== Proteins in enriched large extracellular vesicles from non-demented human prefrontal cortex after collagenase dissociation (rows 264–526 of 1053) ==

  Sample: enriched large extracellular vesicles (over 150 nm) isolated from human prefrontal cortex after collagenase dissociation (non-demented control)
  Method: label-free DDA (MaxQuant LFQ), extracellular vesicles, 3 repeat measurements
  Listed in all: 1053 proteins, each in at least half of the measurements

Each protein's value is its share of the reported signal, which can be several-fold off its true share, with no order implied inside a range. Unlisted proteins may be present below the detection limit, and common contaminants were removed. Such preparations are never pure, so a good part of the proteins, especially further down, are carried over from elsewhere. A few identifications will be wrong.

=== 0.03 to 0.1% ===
  ABAT, 4-aminobutyrate aminotransferase, mitochondrial [P80404]: annotated in: mitochondrion
  ABCB1, ATP-dependent translocase ABCB1 [P08183]: annotated in: cell membrane and apical cell membrane
  ACOT7, Cytosolic acyl coenzyme A thioester hydrolase [O00154]: annotated in: cytoplasm and cytosol
  ACTR2, Actin-related protein 2 [P61160]: annotated in: cytoplasm and cytoskeleton
  ACTR3, Actin-related protein 3 [P61158]: annotated in: cytoplasm and cytoskeleton
  ADH5, Alcohol dehydrogenase class-3 [P11766]: annotated in: cytoplasm
  AHCYL1, S-adenosylhomocysteine hydrolase-like protein 1 [O43865]: annotated in: endoplasmic reticulum and cytoplasm
  AHNAK, Neuroblast differentiation-associated protein AHNAK [Q09666]: annotated in: nucleus
  AKR1A1, Aldo-keto reductase family 1 member A1 [P14550]: annotated in: cytoplasm and cytosol
  AKR1B1, Aldo-keto reductase family 1 member B1 [P15121]: annotated in: cytoplasm
  ALDH1L1, Cytosolic 10-formyltetrahydrofolate dehydrogenase [O75891]: annotated in: cytoplasm and cytosol
  ALDH6A1, Methylmalonate-semialdehyde/malonate-semialdehyde dehydrogenase [acylating], mitochondrial [Q02252]: annotated in: mitochondrion
  ANK2, Ankyrin-2 [A0A5F9ZI15]
  AP2A2, AP-2 complex subunit alpha-2 [O94973]: annotated in: cell membrane and membrane
  AP2M1, AP-2 complex subunit mu [Q96CW1]: annotated in: cell membrane and membrane
  APOD, Apolipoprotein D [P05090]: annotated in: secreted
  ATP6AP1, V-type proton ATPase subunit S1 [Q15904]: annotated in: endoplasmic reticulum and cytoplasmic vesicle
  ATP8A1, Phospholipid-transporting ATPase IA [Q9Y2Q0]: annotated in: cytoplasmic vesicle and secretory vesicle
  CAP1, Adenylyl cyclase-associated protein 1 [Q01518]: annotated in: cell membrane
  CAPZB, F-actin-capping protein subunit beta [P47756]: annotated in: cytoplasm and cytoskeleton
  CCT3, T-complex protein 1 subunit gamma [P49368]: annotated in: cytoplasm
  CCT8, T-complex protein 1 subunit theta [P50990]: annotated in: cytoplasm and cytoskeleton
  CORO1A, Coronin-1A [P31146]: annotated in: cytoplasm and cytoskeleton
  CPNE6, Copine-6 [O95741]: annotated in: cytoplasm and cell membrane
  CS, Citrate synthase, mitochondrial [O75390]: annotated in: mitochondrion
  CYFIP2, Cytoplasmic FMR1-interacting protein 2 [Q96F07]: annotated in: cytoplasm and nucleus
  CYRIB, CYFIP-related Rac1 interactor B [Q9NUQ9]: annotated in: membrane and mitochondrion
  DNM1L, Dynamin-1-like protein [O00429]: annotated in: cytoplasm and cytosol
  DPYSL5, Dihydropyrimidinase-related protein 5 [Q9BPU6]: annotated in: cytoplasm
  EHD1, EH domain-containing protein 1 [Q9H4M9]: annotated in: recycling endosome membrane and early endosome membrane
  FASN, Fatty acid synthase [P49327]: annotated in: cytoplasm and melanosome
  FLOT1, Flotillin-1 [O75955]: annotated in: cell membrane and endosome
  FOLR2, Folate receptor beta [P14207]: annotated in: cell membrane and secreted
  GANAB, Neutral alpha-glucosidase AB [Q14697]: annotated in: endoplasmic reticulum and Golgi
  GJA1, Gap junction alpha-1 protein [P17302]: annotated in: cell membrane and cell junction
  GSTO1, Glutathione S-transferase omega-1 [P78417]: annotated in: cytoplasm and cytosol
  HAPLN2, Hyaluronan and proteoglycan link protein 2 [Q9GZV7]: annotated in: secreted and extracellular space
  HRAS, GTPase HRas [P01112]: annotated in: cell membrane and Golgi
  HSPD1, 60 kDa heat shock protein, mitochondrial [P10809]: annotated in: mitochondrion
  HSPH1, Heat shock protein 105 kDa [Q92598]: annotated in: cytoplasm
  ITGB1, Integrin beta-1 [P05556]: annotated in: cell membrane and cell projection
  L1CAM, Neural cell adhesion molecule L1 [P32004]: annotated in: cell membrane and cell projection
  LANCL1, Glutathione S-transferase LANCL1 [O43813]: annotated in: cytoplasm and cell membrane
  LGALS1, Galectin-1 [P09382]: annotated in: secreted and extracellular space
  MT-CO2, Cytochrome c oxidase subunit 2 [P00403]: annotated in: mitochondrion
  MYO5A, Unconventional myosin-Va [Q9Y4I1]
  NAPA, Alpha-soluble NSF attachment protein [P54920]: annotated in: cell membrane
  NCALD, Neurocalcin-delta [P61601]
  NDUFS1, NADH-ubiquinone oxidoreductase 75 kDa subunit, mitochondrial [P28331]: annotated in: mitochondrion
  NME2/NME2P1, Nucleoside diphosphate kinase B [P22392]: annotated in: cytoplasm and cell projection
  NNT, NAD(P) transhydrogenase, mitochondrial [Q13423]: annotated in: mitochondrion
  NT5E, 5'-nucleotidase [P21589]: annotated in: cell membrane
  PACSIN1, Protein kinase C and casein kinase substrate in neurons protein 1 [Q9BY11]: annotated in: cytoplasm and cell projection
  PDIA3, Protein disulfide-isomerase A3 [P30101]: annotated in: endoplasmic reticulum and melanosome
  PGRMC1, Membrane-associated progesterone receptor component 1 [O00264]: annotated in: microsome membrane and smooth endoplasmic reticulum membrane
  PHGDH, D-3-phosphoglycerate dehydrogenase [O43175]
  PLPP3, Phospholipid phosphatase 3 [O14495]: annotated in: cell membrane and basolateral cell membrane
  PPP2CA/PPP2CB, Serine/threonine-protein phosphatase 2A catalytic subunit alpha isoform [P67775]: annotated in: cytoplasm and nucleus
  RAB14, Ras-related protein Rab-14 [P61106]: annotated in: recycling endosome and early endosome membrane
  RAB1B, Ras-related protein Rab-1B [Q9H0U4]: annotated in: cytoplasm and membrane
  RAB5C, Ras-related protein Rab-5C [P51148]: annotated in: cell membrane and early endosome membrane
  RALA, Ras-related protein Ral-A [P11233]: annotated in: cell membrane and cleavage furrow
  RAP1GDS1, Rap1 GTPase-GDP dissociation stimulator 1 [P52306]: annotated in: cytoplasm and cytosol
  RHOB, Rho-related GTP-binding protein RhoB [P62745]: annotated in: late endosome membrane and cell membrane
  S100A8, Protein S100-A8 [P05109]: annotated in: secreted and cytoplasm
  S100A9, Protein S100-A9 [P06702]: annotated in: secreted and cytoplasm
  SCAMP5, Secretory carrier-associated membrane protein 5 [Q8TAC9]: annotated in: cell membrane and Golgi
  SEPTIN11, Septin-11 [Q9NVA2]: annotated in: cytoplasm and cytoskeleton
  SIRT2, NAD-dependent protein deacetylase sirtuin-2 [Q8IXJ6]: annotated in: nucleus and cytoplasm
  SKP1, S-phase kinase-associated protein 1 [P63208]
  SLC25A4, ADP/ATP translocase 1 [P12235]: annotated in: mitochondrion and membrane
  SLC2A3/SLC2A14, Solute carrier family 2, facilitated glucose transporter member 3 [P11169]: annotated in: cell membrane and perikaryon
  SLC44A2, Choline transporter-like protein 2 [Q8IWA5]: annotated in: cell membrane and mitochondrion
  SNAP91, Clathrin coat assembly protein AP180 [O60641]: annotated in: cell membrane and membrane
  SYN2, Synapsin-2 [Q92777]: annotated in: synapse
  SYNGR3, Synaptogyrin-3 [O43761]: annotated in: cytoplasmic vesicle and secretory vesicle
  SYNJ1, Synaptojanin-1 [O43426]: annotated in: cytoplasm and perinuclear region
  TMT1A, Thiol S-methyltransferase TMT1A [Q9H8H3]: annotated in: lipid droplet and endoplasmic reticulum
  UBB, Ubiquitin-60S ribosomal protein L40 [B4DV12]
  VAT1, Synaptic vesicle membrane protein VAT-1 homolog [Q99536]: annotated in: cytoplasm and mitochondrion
  VDAC3, Non-selective voltage-gated ion channel VDAC3 [Q9Y277]: annotated in: mitochondrion and membrane

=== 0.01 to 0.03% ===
  A2M, Alpha-2-macroglobulin [P01023]: annotated in: secreted
  AARS1, Alanine--tRNA ligase, cytoplasmic [P49588]: annotated in: cytoplasm and nucleus
  ACSL6, Long-chain-fatty-acid--CoA ligase 6 [Q9UKU0]: annotated in: mitochondrion and peroxisome
  ACTN4, Alpha-actinin-4 [O43707]: annotated in: nucleus and cytoplasm
  ADAM22, Disintegrin and metalloproteinase domain-containing protein 22 [Q9P0K1]: annotated in: cell membrane and cell projection
  ADD1, Alpha-adducin [P35611]: annotated in: cytoplasm and cytoskeleton
  ALAD, Delta-aminolevulinic acid dehydratase [P13716]: annotated in: cytoplasm and cytosol
  ALCAM, CD166 antigen [Q13740]: annotated in: cell membrane and cell projection
  ALDH4A1, Delta-1-pyrroline-5-carboxylate dehydrogenase, mitochondrial [P30038]: annotated in: mitochondrion
  ALDH5A1, Succinate-semialdehyde dehydrogenase, mitochondrial [P51649]: annotated in: mitochondrion
  ALPL, Alkaline phosphatase, tissue-nonspecific isozyme [P05186]: annotated in: cell membrane and extracellular vesicle membrane
  AMPH, Amphiphysin [P49418]: annotated in: cytoplasmic vesicle and secretory vesicle
  ANXA11, Annexin A11 [P50995]: annotated in: cytoplasm and melanosome
  ANXA3, Annexin A3 [P12429]
  APMAP, Adipocyte plasma membrane-associated protein [Q9HDC9]: annotated in: membrane
  APOE, Apolipoprotein E [P02649]: annotated in: secreted and extracellular space
  ARHGDIA, Rho GDP-dissociation inhibitor 1 [P52565]: annotated in: cytoplasm
  ARPC2, Actin-related protein 2/3 complex subunit 2 [O15144]: annotated in: cytoplasm and cytoskeleton
  ASAH1, Acid ceramidase [Q13510]: annotated in: lysosome and secreted
  ATL1, Atlastin-1 [Q8WXF7]: annotated in: endoplasmic reticulum and Golgi
  ATP5F1C, ATP synthase F(1) complex subunit gamma, mitochondrial [P36542]: annotated in: mitochondrion
  ATP5PB, ATP synthase peripheral stalk subunit b, mitochondrial [P24539]: annotated in: mitochondrion
  BLMH, Bleomycin hydrolase [Q13867]: annotated in: cytoplasm and cytoplasmic granule
  C3, Complement C3 [P01024]: annotated in: secreted and cell surface
  CADM1, Cell adhesion molecule 1 [Q9BY67]: annotated in: cell membrane and synapse
  CADM4, Cell adhesion molecule 4 [Q8NFZ8]: annotated in: membrane
  CAMK2B, Calcium/calmodulin-dependent protein kinase type II subunit beta [Q13554]: annotated in: cytoplasm and cytoskeleton
  CAMKV, CaM kinase-like vesicle-associated protein [Q8NCB2]: annotated in: cell membrane and cytoplasmic vesicle membrane
  CAPN1, Calpain-1 catalytic subunit [P07384]: annotated in: cytoplasm and cell membrane
  CAPZA2, F-actin-capping protein subunit alpha-2 [P47755]
  CAT, Catalase [P04040]: annotated in: peroxisome
  CAV1, Caveolin-1 [Q03135]: annotated in: Golgi and cell membrane
  CCT4, T-complex protein 1 subunit delta [P50991]: annotated in: cytoplasm and melanosome
  CCT6A, T-complex protein 1 subunit zeta [P40227]: annotated in: cytoplasm
  CCT7, T-complex protein 1 subunit eta [Q99832]: annotated in: cytoplasm
  CDH13, Cadherin-13 [P55290]: annotated in: cell membrane and cytoplasm
  CISD1, CDGSH iron-sulfur domain-containing protein 1 [Q9NZ45]: annotated in: mitochondrion
  CLU, Clusterin [P10909]: annotated in: secreted and cytoplasm
  CNTNAP2, Contactin-associated protein-like 2 [Q9UHC6]: annotated in: membrane and cell projection
  COX6C, Cytochrome c oxidase subunit 6C [P09669]: annotated in: mitochondrion
  CPNE3, Copine-3 [O75131]: annotated in: nucleus and cytoplasm
  CRYAB, Alpha-crystallin B chain [P02511]: annotated in: cytoplasm and nucleus
  CRYL1, Lambda-crystallin homolog [Q9Y2S2]: annotated in: cytoplasm
  CYC1, Cytochrome c1, heme protein, mitochondrial [P08574]: annotated in: mitochondrion
  DCTN1, Dynactin subunit 1 [Q14203]: annotated in: cytoplasm and cytoskeleton
  DLD, Dihydrolipoyl dehydrogenase, mitochondrial [P09622]: annotated in: mitochondrion and nucleus
  DPP10, Inactive dipeptidyl peptidase 10 [Q8N608]: annotated in: cell membrane
  DSP, Desmoplakin [P15924]: annotated in: cell junction and desmosome
  EEF1G, Elongation factor 1-gamma [P26641]
  EEF2, Elongation factor 2 [P13639]: annotated in: cytoplasm and nucleus
  EIF4A2, Eukaryotic initiation factor 4A-II [Q14240]
  EPB41L1, Band 4.1-like protein 1 [Q9H4G0]: annotated in: cytoplasm and cytoskeleton
  EPB41L2, Band 4.1-like protein 2 [O43491]: annotated in: cytoplasm and cytoskeleton
  ERLIN2, Erlin-2 [O94905]: annotated in: endoplasmic reticulum
  ESD, S-formylglutathione hydrolase [P10768]: annotated in: cytoplasm and cytoplasmic vesicle
  FLNA, Filamin-A [P21333]: annotated in: cytoplasm and cell cortex
  FTL, Ferritin light chain [P02792]: annotated in: cytoplasmic vesicle and autophagosome
  FXYD6, FXYD domain-containing ion transport regulator 6 [Q9H0Q3]: annotated in: cell membrane
  GABBR2, Gamma-aminobutyric acid type B receptor subunit 2 [O75899]: annotated in: cell membrane and postsynaptic cell membrane
  GLO1, Lactoylglutathione lyase [Q04760]
  GNA13, Guanine nucleotide-binding protein subunit alpha-13 [Q14344]: annotated in: cell membrane and melanosome
  GNAI3, Guanine nucleotide-binding protein G(i) subunit alpha-3 [P08754]: annotated in: cytoplasm and cell membrane
  GNAZ, Guanine nucleotide-binding protein G(z) subunit alpha [P19086]: annotated in: membrane
  GNB4, Guanine nucleotide-binding protein subunit beta-4 [Q9HAV0]
  GNG10/DNAJC25, Guanine nucleotide-binding protein G(I)/G(S)/G(O) subunit gamma-10 [P50151]: annotated in: cell membrane
  GNG4, Guanine nucleotide-binding protein G(I)/G(S)/G(O) subunit gamma-4 [P50150]: annotated in: cell membrane
  GNG5, Guanine nucleotide-binding protein G(I)/G(S)/G(O) subunit gamma-5 [P63218]: annotated in: cell membrane
  GRHPR, Glyoxylate reductase/hydroxypyruvate reductase [Q9UBQ7]
  GRM3, Metabotropic glutamate receptor 3 [Q14832]: annotated in: cell membrane
  GSS, Glutathione synthetase [P48637]
  HADHA, Trifunctional enzyme subunit alpha, mitochondrial [P40939]: annotated in: mitochondrion
  HEPACAM, Hepatic and glial cell adhesion molecule [Q14CZ8]: annotated in: cytoplasm and cell membrane
  HLA-B, HLA class I histocompatibility antigen, B alpha chain [P01889]: annotated in: cell membrane and endoplasmic reticulum
  HP, Haptoglobin [P00738]: annotated in: secreted
  HSD17B12, Very-long-chain 3-oxoacyl-CoA reductase [Q53GQ0]: annotated in: endoplasmic reticulum
  HSPA2, Heat shock-related 70 kDa protein 2 [P54652]: annotated in: cytoplasm and cytoskeleton
  HSPA9, Stress-70 protein, mitochondrial [P38646]: annotated in: mitochondrion and nucleus
  ICAM5, Intercellular adhesion molecule 5 [Q9UMF0]: annotated in: membrane
  IDH3A, Isocitrate dehydrogenase [NAD] subunit alpha, mitochondrial [P50213]: annotated in: mitochondrion
  IGHA1, Immunoglobulin heavy constant alpha 1 [P01876]: annotated in: secreted and cell membrane
  IGHG2, Immunoglobulin heavy constant gamma 2 [P01859]: annotated in: secreted and cell membrane
  IGKC, Immunoglobulin kappa constant [P01834]: annotated in: secreted and cell membrane
  IGSF21, Immunoglobulin superfamily member 21 [Q96ID5]: annotated in: postsynaptic cell membrane
  IMPA1, Inositol monophosphatase 1 [P29218]: annotated in: cytoplasm
  ITGAM, Integrin alpha-M [P11215]: annotated in: cell membrane and membrane raft
  ITGAV, Integrin alpha-V [P06756]: annotated in: cell membrane and cell junction
  ITGB2, Integrin beta-2 [P05107]: annotated in: cell membrane and membrane raft
  JUP, Junction plakoglobin [P14923]: annotated in: cell junction and adherens junction
  KBTBD11, Kelch repeat and BTB domain-containing protein 11 [O94819]
  KPNB1, Importin subunit beta-1 [Q14974]: annotated in: cytoplasm and nucleus
  LAMP1, Lysosome-associated membrane glycoprotein 1 [P11279]: annotated in: lysosome and endosome membrane
  LAP3, Cytosol aminopeptidase [P28838]: annotated in: cytoplasm
  LCP1, Plastin-2 [P13796]: annotated in: cytoplasm and cytoskeleton
  LTA4H, Leukotriene A-4 hydrolase [P09960]: annotated in: cytoplasm
  LYNX1, Ly-6/neurotoxin-like protein 1 [P0DP58]: annotated in: cell membrane and cell projection
  MAOA, Amine oxidase [flavin-containing] A [P21397]: annotated in: mitochondrion
  MAP1A, Microtubule-associated protein 1A [P78559]: annotated in: cytoplasm and cytoskeleton
  MAPT, Microtubule-associated protein tau [P10636]: annotated in: cytoplasm and cytosol
  MAT2A, S-adenosylmethionine synthase isoform type-2 [P31153]
  ME1, NADP-dependent malic enzyme [P48163]: annotated in: cytoplasm
  MYADM, Myeloid-associated differentiation marker [Q96S97]: annotated in: membrane
  MYL12A/MYL12B/MYL9, Myosin regulatory light chain 12A [P19105]
  MYL6, Myosin light polypeptide 6 [P60660]
  MYOF, Myoferlin [Q9NZM1]: annotated in: cell membrane and nucleus
  NAXE, NAD(P)H-hydrate epimerase [Q8NCW5]: annotated in: mitochondrion and secreted
  NCKAP1, Nck-associated protein 1 [Q9Y2A7]: annotated in: cell membrane and cell projection
  NCS1, Neuronal calcium sensor 1 [P62166]: annotated in: Golgi and postsynaptic density
  NDRG1, Protein NDRG1 [Q92597]: annotated in: cytoplasm and cytosol
  NDUFA4, Cytochrome c oxidase subunit NDUFA4 [O00483]: annotated in: mitochondrion
  NDUFS2, NADH dehydrogenase [ubiquinone] iron-sulfur protein 2, mitochondrial [O75306]: annotated in: mitochondrion
  NDUFS3, NADH dehydrogenase [ubiquinone] iron-sulfur protein 3, mitochondrial [O75489]: annotated in: mitochondrion
  NDUFV1, NADH dehydrogenase [ubiquinone] flavoprotein 1, mitochondrial [P49821]: annotated in: mitochondrion
  NRN1, Neuritin [Q9NPD7]: annotated in: cell membrane and synapse
  OMG, Oligodendrocyte-myelin glycoprotein [P23515]: annotated in: cell membrane
  OTUB1, Ubiquitin thioesterase OTUB1 [Q96FW1]: annotated in: cytoplasm
  OXCT1, Succinyl-CoA:3-ketoacid coenzyme A transferase 1, mitochondrial [P55809]: annotated in: mitochondrion
  P4HB, Protein disulfide-isomerase [P07237]: annotated in: endoplasmic reticulum and melanosome
  PAFAH1B1, Platelet-activating factor acetylhydrolase IB subunit beta [P43034]: annotated in: cytoplasm and cytoskeleton
  PAICS, Bifunctional phosphoribosylaminoimidazole carboxylase/phosphoribosylaminoimidazole succinocarboxamide synthetase [P22234]
  PAK1/PAK3, Serine/threonine-protein kinase PAK 1 [Q13153]: annotated in: cytoplasm and cell junction
  PARK7, Parkinson disease protein 7 [Q99497]: annotated in: cell membrane and cytoplasm
  PBXIP1, Pre-B-cell leukemia transcription factor-interacting protein 1 [Q96AQ6]: annotated in: cytoplasm and cytoskeleton
  PCSK1N, ProSAAS [Q9UHG2]: annotated in: secreted and Golgi
  PDCD6IP, Programmed cell death 6-interacting protein [Q8WUM4]: annotated in: cytoplasm and cytosol
  PDIA6, Protein disulfide-isomerase A6 [Q15084]: annotated in: endoplasmic reticulum and cell membrane
  PGM2L1, Glucose 1,6-bisphosphate synthase [Q6PCE3]: annotated in: cytoplasm and cytosol
  PHB2, Prohibitin-2 [Q99623]: annotated in: mitochondrion and cytoplasm
  PIP4K2A, Phosphatidylinositol 5-phosphate 4-kinase type-2 alpha [P48426]: annotated in: cell membrane and nucleus
  PPIB, Peptidyl-prolyl cis-trans isomerase B [P23284]: annotated in: virion and endoplasmic reticulum
  PPP1CB, Serine/threonine-protein phosphatase PP1-beta catalytic subunit [P62140]: annotated in: cytoplasm and nucleus
  PRDX3, Thioredoxin-dependent peroxide reductase, mitochondrial [P30048]: annotated in: mitochondrion and cytoplasm
  PREP, Prolyl endopeptidase [P48147]: annotated in: cytoplasm
  PRKCA, Protein kinase C alpha type [P17252]: annotated in: cytoplasm and cell membrane
  PRRT2, Proline-rich transmembrane protein 2 [Q7Z6L0]: annotated in: cell membrane and presynaptic cell membrane
  PSMA7, Proteasome subunit alpha type-7 [O14818]: annotated in: cytoplasm and nucleus
  PTPA, Serine/threonine-protein phosphatase 2A activator [Q15257]: annotated in: cytoplasm and nucleus
  PTPRC, Receptor-type tyrosine-protein phosphatase C [P08575]: annotated in: cell membrane and membrane raft
  PYGM, Glycogen phosphorylase, muscle form [P11217]
  RAB10, Ras-related protein Rab-10 [P61026]: annotated in: cytoplasmic vesicle membrane and Golgi
  RAB18, Ras-related protein Rab-18 [Q9NP72]: annotated in: endoplasmic reticulum and Golgi
  RAB35, Ras-related protein Rab-35 [Q15286]: annotated in: cell membrane and membrane
  RALB, Ras-related protein Ral-B [P11234]: annotated in: cell membrane and midbody
  RAN, GTP-binding nuclear protein Ran [P62826]: annotated in: nucleus and cytoplasm
  RAP1B/RAP1BL, Ras-related protein Rap-1b [P61224]: annotated in: cell membrane and cytoplasm
  RAP2B, Ras-related protein Rap-2b [P61225]: annotated in: recycling endosome membrane
  RHCE/RHD, Blood group Rh(CE) polypeptide [P18577]: annotated in: membrane
  RNH1, Ribonuclease inhibitor [P13489]: annotated in: cytoplasm and nucleus
  RTN4, Reticulon-4 [Q9NQC3]: annotated in: endoplasmic reticulum and cell membrane
  SARS1, Serine--tRNA ligase, cytoplasmic [P49591]: annotated in: cytoplasm and nucleus
  SCARB2, Lysosome membrane protein 2 [Q14108]: annotated in: lysosome
  SDHA, Succinate dehydrogenase [ubiquinone] flavoprotein subunit, mitochondrial [P31040]: annotated in: mitochondrion
  SEPTIN2, Septin-2 [Q15019]: annotated in: cytoplasm and cytoskeleton
  SEPTIN5, Septin-5 [Q99719]: annotated in: cytoplasm and cytoskeleton
  SEPTIN8, Septin-8 [Q92599]: annotated in: cytoplasm and cytoskeleton
  SERPINA1, Alpha-1-antitrypsin [P01009]: annotated in: secreted and endoplasmic reticulum
  SFXN1, Sideroflexin-1 [Q9H9B4]: annotated in: mitochondrion
  SH3GL2, Endophilin-A1 [Q99962]: annotated in: cytoplasm and membrane
  SLC25A11, Mitochondrial 2-oxoglutarate/malate carrier protein [Q02978]: annotated in: mitochondrion
  SLC25A12, Electrogenic aspartate/glutamate antiporter SLC25A12, mitochondrial [O75746]: annotated in: mitochondrion
  SLC25A22, Mitochondrial glutamate carrier 1 [Q9H936]: annotated in: mitochondrion
  SLC25A5, ADP/ATP translocase 2 [P05141]: annotated in: mitochondrion and membrane
  SLC32A1, Vesicular inhibitory amino acid transporter [Q9H598]: annotated in: cytoplasmic vesicle membrane and presynapse
  SLC6A11, Sodium- and chloride-dependent GABA transporter 3 [P48066]: annotated in: cell membrane
  SLC7A5, Large neutral amino acids transporter small subunit 1 [Q01650]: annotated in: apical cell membrane and cell membrane
  SOD1, Superoxide dismutase [Cu-Zn] [P00441]: annotated in: cytoplasm and nucleus
  SOD2, Superoxide dismutase [Mn], mitochondrial [P04179]: annotated in: mitochondrion
  SPTA1, Spectrin alpha chain, erythrocytic 1 [P02549]: annotated in: cytoplasm and cytoskeleton
  SPTBN2, Spectrin beta chain, non-erythrocytic 2 [O15020]: annotated in: cytoplasm and cytoskeleton
  ST13/ST13P4/ST13P5, Hsc70-interacting protein [P50502]: annotated in: cytoplasm
  SYNPR, Synaptoporin [Q8TBG9]: annotated in: cytoplasmic vesicle and secretory vesicle
  SYPL1, Synaptophysin-like protein 1 [Q16563]: annotated in: cytoplasmic vesicle membrane and melanosome
  SYT7, Synaptotagmin-7 [O43581]: annotated in: cell membrane and presynaptic cell membrane
  TAGLN3, Transgelin-3 [Q9UI15]
  TCP1, T-complex protein 1 subunit alpha [P17987]: annotated in: cytoplasm and cytosol
  TLN1, Talin-1 [Q9Y490]: annotated in: cell projection and ruffle membrane
  TPP1, Tripeptidyl-peptidase 1 [O14773]: annotated in: lysosome and melanosome
  TTYH1, Protein tweety homolog 1 [Q9H313]: annotated in: cell membrane
  TUBB8, Tubulin beta-8 chain [Q3ZCM7]: annotated in: cytoplasm and cytoskeleton
  UGP2, UTP--glucose-1-phosphate uridylyltransferase [Q16851]: annotated in: cytoplasm
  VCL, Vinculin [P18206]: annotated in: cell membrane and cell junction
  VIM, Vimentin [P08670]: annotated in: cytoplasm and cytoskeleton
  VPS35, Vacuolar protein sorting-associated protein 35 [Q96QK1]: annotated in: cytoplasm and membrane